Homo sapiens Mitogen-activated protein kinase kinase kinase 5 (MAP3K5)

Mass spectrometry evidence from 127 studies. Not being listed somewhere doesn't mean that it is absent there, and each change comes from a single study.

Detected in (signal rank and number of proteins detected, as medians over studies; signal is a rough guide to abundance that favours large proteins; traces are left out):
meninges | rank 760 of 3100 (1 study)
red blood cells | rank 410 of 760 (1 study)
head and neck squamous cell carcinoma tumor | rank 1500 of 9200 (1 study)
prefrontal cortex | rank 1500 of 8500 (1 study)
lymphoma cell lines | rank 1900 of 9100 (1 study)
blood platelets | rank 1000 of 2600 (2 studies, 700 to 1300)
B cells | rank 1400 of 4900 (2 studies, 1100 to 1800)
white matter | rank 1800 of 6900 (1 study)
platelets | rank 1500 of 3500 (5 studies, 1100 to 2400)
iPSC-derived macrophages | rank 1600 of 3700 (1 study)
skull | rank 1900 of 5100 (1 study)
pelvis bone marrow | rank 2000 of 5500 (1 study)
peripheral blood mononuclear cells | rank 2100 of 6100 (4 studies, 1400 to 3300)
pelvis | rank 2000 of 5400 (1 study)
vertebra bone marrow | rank 2000 of 5400 (1 study)
THP-1 macrophages (Homo sapiens with Vaccinia virus) | rank 2400 of 7200 (1 study)
blood neutrophils | rank 1800 of 3900 (2 studies, 950 to 2700)
adrenal gland | rank 2500 of 6900 (2 studies, 1300 to 3700)
regulatory T cells | rank 1700 of 3100 (1 study)
vertebra | rank 2300 of 5700 (1 study)
thoracic aorta | rank 2600 of 6800 (1 study)
IMR-90 cells | rank 2700 of 7500 (1 study)
chronic lymphocytic leukemia cells | rank 2000 of 3800 (3 studies, 1600 to 2100)
pericytes | rank 2600 of 6500 (1 study)
perirhinal cortex | rank 2300 of 4900 (1 study)
CA1 region of hippocampus | rank 2400 of 5300 (1 study)
pericytes (Homo sapiens with Human immunodeficiency virus 1 with Severe acute respiratory syndrome coronavirus 2) | rank 2700 of 6500 (1 study)
Merkel cell carcinoma xenograft tumor (Homo sapiens with Mus musculus) | rank 3500 of 11000 (1 study)
skull bone marrow | rank 2200 of 4300 (1 study)
pericytes (Homo sapiens with Severe acute respiratory syndrome coronavirus 2) | rank 2700 of 6500 (1 study)
skeletal muscle | rank 2500 of 5100 (1 study)
NCI-H929 cells | rank 3200 of 8500 (1 study)
Purkinje cells | rank 2100 of 3400 (1 study)
skeletal muscle fibers | rank 2100 of 3200 (1 study)
MEG-01 cells | rank 3200 of 7300 (2 studies, 2200 to 4100)
PC-3 cells | rank 3300 of 7700 (2 studies, 1600 to 5100)
cerebral cortex | rank 2800 of 5500 (3 studies, 2500 to 3100)
hippocampus | rank 2700 of 5000 (2 studies, 2500 to 3000)
AsPC-1 cells | rank 3200 of 6700 (1 study)
occipital artery | rank 2600 of 4200 (1 study)
patient-derived tumoroids | rank 3300 of 6600 (1 study)
iPSC-derived microglia | rank 3400 of 6700 (2 studies, 3200 to 3500)
cerebellum | rank 2500 of 3800 (3 studies, 2500 to 2600)
CD4+CCR6+ T cells | rank 2900 of 5000 (1 study)
heart left ventricle | rank 3500 of 6800 (2 studies, 1600 to 5400)
cholangiocytes | rank 3700 of 7500 (1 study)
colorectal cancer organoids | rank 3500 of 6400 (1 study)
dentate gyrus | rank 3100 of 4900 (1 study)
MDA-MB-468 cells | rank 4100 of 8200 (2 studies, 3600 to 4500)
sperm | rank 3700 of 6800 (2 studies, 1900 to 5500)
neutrophils | rank 3200 of 5000 (1 study)
renal proximal tubular epithelial cells | rank 3900 of 7500 (1 study)
JJN-3 cells | rank 4200 of 8400 (1 study)
HFFF-TERT fibroblasts (Homo sapiens with Human betaherpesvirus 5) | rank 4000 of 7800 (1 study)
pleura | rank 3400 of 5500 (1 study)
brain | rank 3300 of 5100 (3 studies, 1100 to 3500)
renal proximal tubular epithelial cells (Homo sapiens with BK polyomavirus) | rank 4000 of 7500 (1 study)
entorhinal cortex | rank 3200 of 4800 (1 study)
temporal cortex | rank 3500 of 5300 (1 study)
memory T cells | rank 3600 of 5500 (1 study)
urothelial cells (Homo sapiens with BK polyomavirus) | rank 4200 of 7500 (1 study)
Ewing sarcoma cells | rank 4200 of 7300 (1 study)
HEK293 cells | rank 4500 of 8200 (4 studies, 3600 to 6800)
HEL92.1.7 cells | rank 3800 of 5800 (1 study)
kidney | rank 4000 of 6400 (1 study)
urothelial cells | rank 4400 of 7500 (1 study)
U937 cells | rank 4300 of 7300 (1 study)
LS180 cells | rank 5300 of 11000 (1 study)
SD-1 cells | rank 3900 of 5700 (1 study)
SW1990 cells | rank 4300 of 7000 (1 study)
synovial membrane | rank 4300 of 7000 (1 study)
kidney tubular epithelial cells | rank 5000 of 9200 (1 study)
GP2d cells | rank 4100 of 6200 (1 study)
glioma stem cells | rank 4500 of 7000 (1 study)
CD34+ hematopoietic stem/progenitor cells | rank 4500 of 7000 (1 study)
mesenchymal stem cells | rank 4700 of 7500 (1 study)
lung | rank 5400 of 9800 (2 studies, 5100 to 5700)
brain endothelial cells | rank 5100 of 8500 (1 study)
PSN1 cells | rank 5200 of 8900 (1 study)
pancreatic tumor | rank 5000 of 8200 (2 studies, 4900 to 5200)
exocrine pancreas | rank 4600 of 6700 (1 study)
HEK293T cells | rank 5500 of 9800 (2 studies, 4700 to 6400)
cardiac endothelial cells | rank 5200 of 8400 (1 study)
NCI-H660 cells | rank 5500 of 9500 (1 study)
colorectal tumor | rank 5700 of 10000 (1 study)
BT-549 cells | rank 5100 of 7500 (1 study)
MM.1S cells | rank 5400 of 8300 (1 study)
kidney endothelial cells | rank 5600 of 8500 (1 study)
OCI-Ly1 cells | rank 5500 of 7900 (1 study)
MDA-MB-231 cells | rank 6100 of 9400 (1 study)
HT-29 cells | rank 6400 of 9400 (2 studies, 6000 to 6800)
1321N1 cells | rank 7000 of 11000 (1 study)
Huh7 cells | rank 7300 of 11000 (1 study)
HCT116 cells | rank 7400 of 11000 (1 study)

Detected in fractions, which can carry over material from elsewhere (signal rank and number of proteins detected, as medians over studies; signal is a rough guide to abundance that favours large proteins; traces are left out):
angular gyrus, sarkosyl-insoluble fraction | rank 1400 of 7500 (1 study)
spinal cord, synaptoneurosomes | rank 1400 of 5500 (1 study)
cerebral cortex, synaptoneurosomes | rank 1500 of 5400 (1 study)

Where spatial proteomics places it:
cytosol, including cytoskeleton | HCC827 cells, MCF7 cells, NCI-H322 cells
cytosol | NCI-H1975 cells, NCI-H2009 cells, NCI-H727 cells

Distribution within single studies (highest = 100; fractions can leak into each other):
HCC70 cells 100, HCC1954 cells 51, LCC2 cells 37, HCC1937 cells 36, down to HCC1569 cells 22
HCC1419 cells 100, HCC1143 cells 64, SUM149PT cells 57, HCC38 cells 57, down to T47D cells 29
CCRF-SB cells 100, COG-LL-356h cells 91, KARPAS-45 cells 74, 697 cells 38, down to ALL-SIL cells 7
AsPC-1 cells 100, SW1990 cells 43, HPAC cells 35, Panc 10.05 cells 6, down to MIA PaCa-2 cells 3

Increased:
cortical organoids (IDMA medium) vs undifferentiated iPSCs [10-week cortical organoids differentiated from human induced pluripotent stem cells vs human induced pluripotent stem cells (UCLiOO017-A-1 line)]: quantified only in IDMA organoid (n=3)
cortical organoids (BrainPhys medium) vs undifferentiated iPSCs [10-week cortical organoids differentiated from human induced pluripotent stem cells vs human induced pluripotent stem cells (UCLiOO017-A-1 line)]: quantified only in BrainPhys organoid (n=3)
orthochromatic stage vs polychromatophilic stage [FACS-sorted erythroid cells from in vitro differentiation of human CD34+ hematopoietic stem and progenitor cells]: 1.7-fold (n=4)
gefitinib-resistant HCC827/GR vs parental HCC827 [human HCC827 lung adenocarcinoma cells]: 2-fold (n=3)
erdafitinib-resistant vs parental [human JMSU1 bladder cancer cells]: 2.3-fold (n=3)
imatinib-resistant ImR vs parental K562, both drug-free [human K562 chronic myeloid leukemia cells and their imatinib-resistant derivative ImR]: 1.7-fold (n=4)
palbociclib (7 days) vs DMSO, in serum-containing medium [human MDA-MB-231 breast cancer cells]: 1.4-fold (n=2)
100 nM carfilzomib (4 h) vs DMSO [human OPM2 multiple myeloma cells]: 1.6-fold (n=3)
day 8 vs day 0 of neuronal induction, 2D culture [human ReNcell neural stem cells differentiated into neurons]: 1.9-fold (n=2)
day 18 vs day 0 of neuronal induction, 2D culture [human ReNcell neural stem cells differentiated into neurons]: 1.8-fold (n=2)
day 3 vs day 0 of neuronal induction, 3D culture [human ReNcell neural stem cells differentiated into neurons]: 1.4-fold (n=2)
day 8 vs day 0 of neuronal induction, 3D culture [human ReNcell neural stem cells differentiated into neurons]: 1.9-fold (n=2)
day 18 vs day 0 of neuronal induction, 3D culture [human ReNcell neural stem cells differentiated into neurons]: 2.1-fold (n=2)
MVA infection (12 h) vs mock-infected (12 h) [PMA-differentiated human THP-1 macrophages]: 1.3-fold (n=2)

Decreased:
osteogenic induction for 14 days vs growth medium (day 0), mock control cells [human ASC/TERT1 adipose-derived mesenchymal stem cells carrying an empty vector]: 3-fold (n=3)
EBV infection (2 days) vs uninfected [primary B cells isolated from human peripheral blood and cultured]: 1.6-fold (n=3)
EBV infection (4 days) vs uninfected [primary B cells isolated from human peripheral blood and cultured]: 1.6-fold (n=3)
EBV infection (7 days) vs uninfected [primary B cells isolated from human peripheral blood and cultured]: 1.6-fold (n=3)
96 h after BCR stimulation vs before stimulation [primary chronic lymphocytic leukemia B cells from peripheral blood of patients, cultured ex vivo]: 1.9-fold (n=6)
BRG1 knockout after 8 months vs early time point [human HCT116 colorectal cancer cells]: 1.6-fold (n=2)
CB039 (24 h) vs DMSO [human HCT-116 colon cancer cells]: 1.6-fold (n=4)
CB093 (24 h) vs DMSO [human HCT-116 colon cancer cells]: 1.6-fold (n=4)
E326K GCase overexpression vs empty vector [human Flp-In T-REx HEK293 cells inducibly expressing V5-FLAG-tagged GCase or empty vector]: 1.4-fold (n=2)
hypoxia (1% O2, 1 week) vs normoxia (21% O2) [human HEK293 wild-type cells]: 2.2-fold (n=3)
interferon gamma vs untreated [cultured human umbilical vein endothelial cells]: quantified only in HUVEC control (n=3)
DMAG-17 (3 days) vs untreated [proliferative early-passage human IMR90 lung fibroblasts]: 2.4-fold (n=3)
day 2 vs day 0 of neuronal differentiation [H9 human embryonic stem cells differentiating into induced neurons by NGN2 induction]: 1.5-fold (n=2)
day 4 vs day 0 of neuronal differentiation [H9 human embryonic stem cells differentiating into induced neurons by NGN2 induction]: 1.7-fold (n=2)
day 6 vs day 0 of neuronal differentiation [H9 human embryonic stem cells differentiating into induced neurons by NGN2 induction]: 2-fold (n=2)
day 10 vs day 0 of neuronal differentiation [H9 human embryonic stem cells differentiating into induced neurons by NGN2 induction]: 1.8-fold (n=2)
day 12 vs day 0 of neuronal differentiation [H9 human embryonic stem cells differentiating into induced neurons by NGN2 induction]: 2.2-fold (n=2)
day 17 of differentiation vs day 0 [human induced pluripotent stem cells differentiated into keratinocytes in culture]: 1.7-fold (n=5)
differentiation day 1 (24 h) vs proliferating myoblasts (day -1) [immortalized human KM155C25 skeletal muscle satellite cells]: 1.3-fold (n=3)
M2 macrophages vs monocytes [monocyte-derived myeloid cells from healthy human blood donors vs monocytes from healthy human blood donors]: 2.2-fold (n=3)
compound T (48 h) vs DMSO [human PC3 cells]: 1.6-fold (n=3)
CTCF degradation by IAA (24 h) vs untreated [human SEM B-cell acute lymphoblastic leukemia cells carrying an auxin-inducible degron on CTCF]: 1.3-fold (n=3)
10 µM TBBPA vs DMSO (4 days) [in vitro differentiated human SGBS adipocytes]: 2.7-fold (n=4)
10 µM TBBPS vs DMSO (4 days) [in vitro differentiated human SGBS adipocytes]: 1.8-fold (n=4)
10 µM TCBPA vs DMSO (4 days) [in vitro differentiated human SGBS adipocytes]: 2.4-fold (n=4)
10 µM TBBPS vs DMSO (8 days) [in vitro differentiated human SGBS adipocytes]: 1.9-fold (n=4)
10 µM TCBPA vs DMSO (8 days) [in vitro differentiated human SGBS adipocytes]: 2.9-fold (n=4)
hypoxia vs normoxia, both at pH 6.4 [human SW1222 colorectal cancer cells]: 1.9-fold (n=3)

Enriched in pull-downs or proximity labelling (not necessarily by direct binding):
GFP-TRIB3 pull-down vs GFP alone [anti-GFP pull-downs from human HEK293T cells transiently expressing GFP-fusion proteins]: quantified only in TRIB3 WT (n=3)
GFP-TRIB3 C-terminal deletion pull-down vs GFP alone [anti-GFP pull-downs from human HEK293T cells transiently expressing GFP-fusion proteins]: quantified only in TRIB3 dC (n=3)

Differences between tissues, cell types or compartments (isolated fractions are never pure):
nucleus vs cytosol, resting cells [Homo sapiens CD4+ T cells]: 4.1-fold lower (n=3)
membrane/organelle fraction vs cytosol, resting cells [Homo sapiens CD4+ T cells]: 3-fold lower (n=3)

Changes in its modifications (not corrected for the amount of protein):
S1029 phosphorylation (Q99683): CRP-XL (10 µg/ml, 5 min) vs resting [washed blood platelets from healthy adult volunteers]: 1.4-fold lower (n=5)
S1033 phosphorylation (Q99683): hypoxia and glucose deprivation vs normoxia and glucose-replete [human 5637 bladder cancer cells]: 3.8-fold lower (n=3)
S1033 phosphorylation (Q99683): long-term estrogen-deprived (LTED) cells in their own estrogen-free medium vs parental cells in normal medium [human MCF7 breast cancer cells]: 4.3-fold higher (n=3)
S1240 phosphorylation (Q99683): CRP-XL (10 µg/ml, 5 min) vs resting [washed blood platelets from healthy adult volunteers]: 3.9-fold higher (n=5)
S1240 phosphorylation (Q99683): 10% serum (10 min) vs untreated [human cardiac myocytes (HCM) in culture]: 4-fold higher (n=4)
S1240 phosphorylation (Q99683): 10% serum (10 min) vs untreated [human HaCaT cells]: 10-fold higher (n=4)
S955 phosphorylation (Q99683): 10% serum (10 min) vs untreated [human ML-1 cells]: 5.7-fold higher (n=4)
S986 phosphorylation (Q99683): CRP-XL (10 µg/ml, 5 min) vs resting [washed blood platelets from healthy adult volunteers]: 2.7-fold lower (n=5)
S986 phosphorylation (Q99683): 10% serum (10 min) vs untreated [human DLD-1 cells]: 1.9-fold lower (n=4)
S986 phosphorylation (Q99683): 10% serum (10 min) vs untreated [human ML-1 cells]: 70-fold lower (n=4)
S986 phosphorylation (Q99683): additional 10% serum (10 min) vs untreated [human SU-DHL-4 cells]: 3.1-fold higher (n=4)
S986 phosphorylation (Q99683): MRTX1257 (24 h) vs DMSO [human SW837 colorectal cancer cells]: 1.4-fold lower (n=4)